# Bos taurus NAE1 (NEDD8-activating enzyme E1 regulatory subunit)

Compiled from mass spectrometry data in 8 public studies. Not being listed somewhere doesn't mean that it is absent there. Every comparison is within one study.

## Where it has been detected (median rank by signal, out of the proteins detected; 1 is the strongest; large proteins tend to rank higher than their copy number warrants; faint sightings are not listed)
submandibular gland: #680 of 3100 (1 study)
arcuate nucleus: #1500 of 4300 (1 study)
MDBK cells: #1600 of 3100 (1 study)
MDBK cells (Bos taurus with Caprine alphaherpesvirus 1): #1600 of 3100 (1 study)
myoblasts: #2000 of 4800 (1 study)
granulosa cells: #1900 of 4100 (1 study)
testis: #2000 of 4400 (1 study)
kidney: #2200 of 5200 (1 study)
sperm: #1700 of 2500 (1 study)